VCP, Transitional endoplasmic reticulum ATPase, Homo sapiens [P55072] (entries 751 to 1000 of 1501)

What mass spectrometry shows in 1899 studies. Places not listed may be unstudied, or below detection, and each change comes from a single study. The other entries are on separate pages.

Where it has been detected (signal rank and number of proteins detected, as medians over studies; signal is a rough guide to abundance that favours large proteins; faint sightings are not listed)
MCF7-TR cells; #120 of 1300 (1 study)
imBMEP-A cells; #190 of 3500 (1 study)
medulla-derived Silk-Ovarioids; #78 of 580 (1 study)
cultured adipocytes; #250 of 6000 (1 study)
pancreatic tumor stroma; #140 of 1900 (1 study)
intermediate monocytes; #210 of 4100 (1 study)
frontal cortex; #200 of 3500 (6 studies, 74 to 300)
SUP-T1 cells; #170 of 2700 (2 studies, 110 to 230)
kidney; #170 of 2700 (10 studies, middle half 120 to 230)
anterior lens capsule; #240 of 5500 (1 study)
glomeruli; #120 of 1200 (4 studies, 39 to 190)
mitral valve; #140 of 1900 (2 studies, 110 to 180)
diffuse intrinsic pontine glioma cells; #170 of 2600 (1 study)
proximal colon; #130 of 1600 (1 study)
3D intestinal model; #110 of 1100 (1 study)
pancreatic stroma; #150 of 2000 (1 study)
cerebellum; #210 of 3700 (5 studies, 75 to 390)
RCC4 cells; #270 of 6300 (1 study)
head and neck squamous cell carcinoma tumor; #330 of 9200 (1 study)
alveolar type 2 epithelial cells; #180 of 2600 (1 study)
motor cortex; #190 of 3000 (1 study)
melanoma; #300 of 7300 (3 studies, 180 to 320)
left ventricle myocardium; #180 of 2700 (3 studies, 120 to 370)
MUTZ-3 cells; #220 of 4200 (1 study)
tonsil; #210 of 3600 (2 studies, 200 to 210)
heart left ventricle; #190 of 3100 (5 studies, 97 to 270)
hematopoietic stem cells; #210 of 3500 (1 study)
SK-HEP-1 cells; #210 of 3600 (1 study)
carotid atherosclerotic plaque; #190 of 3000 (2 studies, 95 to 290)
intrahepatic cholangiocarcinoma cell lines; #180 of 2700 (1 study)
skin tumor; #210 of 3500 (2 studies, 180 to 240)
AGS cells; #260 of 5300 (3 studies, 170 to 330)
dorsolateral prefrontal cortex; #190 of 2800 (1 study)
2-cell embryo; #280 of 6100 (1 study)
IMR-90 cells; #310 of 7500 (1 study)
testicular peritubular cells; #180 of 2600 (2 studies, 110 to 250)
germinal vesicle oocytes; #280 of 6000 (1 study)
CaOV3 cells; #260 of 5000 (1 study)
olfactory bulb; #200 of 3000 (2 studies, 100 to 300)
blood; #110 of 950 (3 studies, 63 to 220)
tumor interstitial fluid; #130 of 1400 (2 studies, 91 to 180)
cartilage; #91 of 620 (1 study)
retina; #230 of 4100 (2 studies, 150 to 310)
small intestine epithelium; #110 of 890 (1 study)
ocular surface; #150 of 1600 (1 study)
SK-N-BE(2)-C cells; #250 of 4700 (1 study)
gastric tumor tissue immune cells; #150 of 1600 (1 study)
amnion; #170 of 2100 (1 study)
SK-MEL-147 cells; #340 of 8000 (1 study)
infrarenal aorta; #180 of 2300 (1 study)
OMM2.5 cells; #220 of 3400 (1 study)
uterine fluid; #190 of 2400 (1 study)
brain; #250 of 4300 (6 studies, 88 to 320)
temporal cortex; #270 of 4800 (2 studies, 250 to 290)
lymph node; #170 of 2000 (1 study)
transplanted colon organoids; #270 of 4700 (1 study)
articular chondrocytes; #250 of 4000 (2 studies, 220 to 270)
thoracic aorta; #320 of 6800 (1 study)
cardiac microtissue; #230 of 3300 (1 study)
skin; #170 of 1800 (16 studies, middle half 100 to 210)
stem cell-derived islets; #270 of 4700 (1 study)
melanoma tumor; #210 of 2700 (1 study)
kidney tubules; #280 of 5000 (1 study)
frontal lobe; #220 of 3000 (1 study)
cerebellar cortex; #140 of 1100 (2 studies, 77 to 200)
HEL cells; #300 of 5500 (1 study)
olfactory mucosa; #240 of 3300 (1 study)
SiHa cells; #160 of 1400 (1 study)
myocardium; #220 of 2800 (1 study)
cytotrophoblast progenitor cells; #230 of 2900 (1 study)
CuFi-5 cells; #260 of 3700 (1 study)
nasal secretions; #160 of 1400 (1 study)
vertebra bone marrow; #320 of 5400 (1 study)
HepaRG cells; #200 of 2200 (3 studies, 65 to 310)
sural nerve; #130 of 920 (1 study)
SCC-25 cells; #250 of 3300 (1 study)
colon goblet cells; #360 of 6800 (1 study)
rectal cancer; #270 of 4000 (1 study)
ileal surface epithelium; #140 of 1100 (1 study)
anus; #220 of 2600 (1 study)
gingival crevicular fluid (Homo sapiens with microbial community); #220 of 2500 (1 study)
cortex-derived Silk-Ovarioids; #110 of 580 (1 study)
hepatocyte spheroids; #250 of 3200 (3 studies, 180 to 420)
medulla oblongata; #240 of 2900 (1 study)
liver; #300 of 4700 (21 studies, middle half 220 to 420)
uterosacral ligament; #130 of 870 (1 study)
mural thrombus; #190 of 1700 (1 study)
vertebral bone marrow; #120 of 760 (1 study)
thyroid; #200 of 1900 (3 studies, 130 to 270)
alveoli; #170 of 1400 (1 study)
muscle-tendon tissue; #250 of 3000 (1 study)
iPSC-derived skeletal muscle cells; #160 of 1200 (1 study)
iPSC-derived dopaminergic neurons; #440 of 8800 (1 study)
differentiated SH-SY5Y cells; #170 of 1300 (1 study)
brainstem; #300 of 4000 (1 study)
786-O cells; #190 of 1600 (3 studies, 77 to 740)
trigeminal ganglion; #220 of 2300 (1 study)
terminal ileum; #180 of 1500 (1 study)
white matter; #210 of 2000 (6 studies, 91 to 280)
cerebral arteries; #98 of 430 (1 study)
tear fluid; #220 of 2100 (8 studies, middle half 210 to 290)
leukocytes; #140 of 880 (1 study)
interventricular septum; #350 of 5400 (1 study)
soleus muscle; #330 of 4700 (2 studies, 200 to 460)
jejunal enterocytes; #380 of 6200 (1 study)
skeletal muscle fibers; #230 of 2200 (7 studies, 160 to 280)
carotid artery; #230 of 2200 (1 study)
vagina (microbial community with Homo sapiens); #110 of 520 (1 study)
fibroblastic foci; #230 of 2000 (2 studies, 200 to 250)
ovary; #300 of 3600 (2 studies, 290 to 320)
seminal vesicle; #220 of 1800 (1 study)
hepatocytes; #300 of 3500 (7 studies, 220 to 540)
heart; #270 of 2800 (5 studies, 120 to 470)
D283 Med cells; #520 of 9600 (1 study)
LN-18 cells; #250 of 2300 (1 study)
temporal lobe; #330 of 3800 (1 study)
B cells; #290 of 2900 (3 studies, 260 to 390)
middle temporal gyrus; #310 of 3200 (1 study)
mature scar; #200 of 1400 (1 study)
dental pulp; #160 of 870 (1 study)
parietal cortex; #330 of 3700 (1 study)
epiretinal membrane; #190 of 1200 (1 study)
bronchoalveolar lavage fluid; #240 of 1800 (5 studies, 150 to 640)
brain parenchyma; #130 of 570 (1 study)
substantia nigra; #320 of 3200 (4 studies, 120 to 450)
bile duct; #290 of 2800 (2 studies, 290 to 300)
wound fluid; #150 of 750 (1 study)
breast lobules; #170 of 900 (1 study)
duodenum; #210 of 1300 (2 studies, 180 to 230)
skeletal muscle organoids; #170 of 920 (1 study)
cervix; #120 of 460 (1 study)
temporal artery; #370 of 4200 (1 study)
amygdala; #240 of 1700 (1 study)
type 2 skeletal muscle fibers; #260 of 1900 (1 study)
primary hepatocytes; #420 of 4900 (3 studies, 360 to 440)
sonicate fluid; #260 of 1900 (2 studies, 160 to 350)
breast milk; #130 of 460 (1 study)
sensorimotor cortex; #340 of 3200 (1 study)
lung alveoli; #250 of 1700 (1 study)
occipital artery; #390 of 4200 (1 study)
gastric tumor stroma; #240 of 1500 (1 study)
dermal interstitial fluid; #220 of 1300 (1 study)
Hs68 cells; #210 of 1200 (1 study)
HCC38 cells; #190 of 960 (1 study)
occipital cortex; #390 of 3800 (1 study)
brain capillary; #120 of 390 (1 study)
HFE145 cells; #310 of 2400 (1 study)
aortic valve; #400 of 3800 (1 study)
NUGC-4 cells; #310 of 2300 (1 study)
nasopharyngeal swab (Homo sapiens with Severe acute respiratory syndrome coronavirus 2); #65 of 100 (1 study)
type 1 skeletal muscle fibers; #280 of 1900 (1 study)
right atrial appendage; #410 of 3900 (1 study)
bronchoalveolar lavage fluid (Homo sapiens with Severe acute respiratory syndrome coronavirus 2); #180 of 720 (1 study)
HCT-15 cells; #500 of 5900 (2 studies, 200 to 810)
kidney stone; #130 of 400 (1 study)
vestibular schwannoma; #150 of 530 (1 study)
drain fluid; #270 of 1500 (1 study)
vertebral bone; #140 of 360 (1 study)
lung airway cells; #280 of 1500 (1 study)
jaw bone; #98 of 190 (1 study)
gingival crevicular fluid; #220 of 880 (1 study)
appendix; #330 of 2000 (1 study)
hair shaft; #160 of 440 (2 studies, 140 to 170)
abdominal aorta; #180 of 600 (1 study)
peritoneum; #140 of 320 (1 study)
femoral artery; #460 of 3600 (1 study)
white blood cells; #360 of 2100 (2 studies, 270 to 440)
sputum; #240 of 960 (5 studies, 200 to 340)
peripheral nerve; #170 of 450 (1 study)
skeletal muscle; #370 of 2100 (17 studies, middle half 220 to 420)
MKN45 cells; #400 of 2400 (1 study)
infected red blood cells (Plasmodium falciparum with Homo sapiens); #360 of 1900 (1 study)
outer foreskin; #210 of 600 (1 study)
outer annulus fibrosus; #330 of 1500 (1 study)
intracellular in epithelial cells (Pseudomonas aeruginosa with Homo sapiens); #580 of 4200 (1 study)
saliva (microbial community with Homo sapiens); #300 of 1100 (1 study)
inner foreskin; #220 of 580 (1 study)
neural retina; #260 of 810 (1 study)
lens; #280 of 880 (2 studies, 240 to 310)
intestine; #470 of 2400 (2 studies, 460 to 470)
semen; #340 of 1300 (2 studies, 210 to 470)
saliva; #270 of 780 (8 studies, middle half 210 to 360)
sweat; #300 of 920 (2 studies, 290 to 300)
follicular fluid; #310 of 980 (1 study)
articular cartilage; #250 of 630 (3 studies, 96 to 580)
surgical drain fluid; #420 of 1700 (1 study)
bile; #470 of 2000 (2 studies, 410 to 530)
arterial media; #280 of 670 (1 study)
inner limiting membrane; #280 of 670 (1 study)
cerebrospinal fluid; #400 of 1000 (4 studies, 290 to 720)
intracranial artery; #260 of 420 (1 study)
amniotic fluid cells; #590 of 1800 (3 studies, 210 to 950)
urine; #670 of 2100 (4 studies, 410 to 1400)
blood plasma; #460 of 780 (4 studies, 340 to 640)
inner annulus fibrosus; #580 of 970 (1 study)
dental plaque (microbial community with Homo sapiens); #980 of 2500 (1 study)
lung microvascular endothelial cells; #1600 of 4600 (1 study)

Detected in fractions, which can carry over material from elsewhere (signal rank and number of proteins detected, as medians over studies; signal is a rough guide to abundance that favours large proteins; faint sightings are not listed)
DiFi cells, extracellular nanoparticles; #6 of 1300 (1 study)
lung cancer cell lines, culture medium; #12 of 4100 (1 study)
Ewing sarcoma xenograft tumors, plasma membrane (Homo sapiens with Mus musculus); #9 of 1800 (1 study)
AC16 cells, extracellular vesicles; #10 of 2000 (1 study)
T-47D cells, extracellular vesicles; #7 of 690 (1 study)
LS1034 cells, culture medium; #23 of 5700 (1 study)
16HBE14o- cells, extracellular vesicles; #10 of 830 (1 study)
colorectal cancer cell lines, culture medium; #23 of 4100 (1 study)
MDA-MB-468 cells, culture medium; #19 of 2400 (1 study)
NCI-H2081 cells, culture medium; #17 of 1400 (1 study)
LNCaP cells, extracellular vesicles; #31 of 3800 (1 study)
C-33 A cells, cytoplasm; #24 of 2300 (1 study)
HEK293T cells, gel filtration complex fractions; #20 of 1500 (1 study)
HEK293 cells, soluble fraction; #34 of 4300 (1 study)
MT-2 cells, culture medium (Homo sapiens with human T-lymphotropic virus 1); #16 of 830 (1 study)
MDA-MB-231 cells, sheddome supernatant; #27 of 2100 (1 study)
K562 cells, NP-40-soluble fraction; #44 of 5400 (1 study)
HEK293T cells, extracellular vesicles; #29 of 2300 (4 studies, 22 to 120)
glioblastoma cells, culture medium; #31 of 2300 (2 studies, 14 to 48)
Huh7 cells, culture medium; #26 of 1400 (1 study)
Huh7 cells, cytoplasm; #54 of 5700 (1 study)
HEK293 cells, cytosol; #34 of 2200 (2 studies, 20 to 47)
pancreatic ductal adenocarcinoma cells, secretome; #40 of 3100 (1 study)
HIPEC cells, extracellular vesicles (Homo sapiens with Human betaherpesvirus 5); #35 of 2300 (1 study)
HPDE cells, culture medium; #34 of 2000 (1 study)
SUIT-2 cells, culture medium; #34 of 1900 (1 study)
RKO cells, culture medium; #37 of 2200 (1 study)
HCT116 cells, cytoplasm; #44 of 3000 (2 studies, 34 to 53)
seminal plasma, extracellular vesicles; #38 of 2200 (1 study)
HEK293 cells, nucleus; #28 of 1200 (1 study)
brain microvascular endothelial cells, extracellular vesicles (Homo sapiens with Escherichia coli); #28 of 1200 (1 study)
PANC-1 cells, culture medium; #40 of 2200 (2 studies, 25 to 56)
myotubes, culture medium; #43 of 2500 (1 study)
JEG-3 cells, extracellular vesicles (Homo sapiens with Zika virus); #37 of 1600 (1 study)
appendix, lysosome-enriched fraction; #44 of 2100 (1 study)
brain microvascular endothelial cells, culture medium; #39 of 1700 (1 study)
red blood cells, membranes; #26 of 770 (2 studies, 24 to 29)
iPSC-derived cortical neurons, insoluble fraction; #55 of 3200 (1 study)
angular gyrus, sarkosyl-insoluble fraction; #84 of 7500 (1 study)
breast fibroblasts, extracellular vesicles; #33 of 1100 (1 study)
MDA-MB-231 cells, membranes; #64 of 4300 (1 study)
SiHa cells, cytoplasm; #46 of 2200 (1 study)
HIPEC cells, extracellular vesicles; #47 of 2200 (1 study)
kidney organoids, cellular fraction; #65 of 4100 (1 study)
K562 cells, lysosomes; #63 of 3700 (1 study)
brain microvascular endothelial cells, extracellular vesicles; #41 of 1500 (3 studies, 33 to 200)
endothelial cells, extracellular vesicles; #35 of 1100 (1 study)
HNSCC cell lines, culture medium; #58 of 3000 (1 study)
PC-3 cells, membranes; #72 of 4600 (1 study)
MIA PaCa-2 cells, culture medium; #55 of 2600 (2 studies, 53 to 57)
endothelial cells, soluble fraction; #25 of 530 (1 study)
SW1573 cells, culture medium; #35 of 970 (1 study)
HCC4018 cells, culture medium; #43 of 1500 (1 study)